**vma-8 – V-type proton ATPase subunit D in Neurospora crassa**

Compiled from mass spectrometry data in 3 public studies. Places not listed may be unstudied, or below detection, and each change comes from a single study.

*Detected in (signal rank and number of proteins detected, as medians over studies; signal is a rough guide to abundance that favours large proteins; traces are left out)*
• conidia — no. 1100 of 3600 (1 study)
• mycelium — no. 1200 of 3600 (1 study)
• cultured cells — no. 1500 of 3200 (2 studies, 1300 to 1600)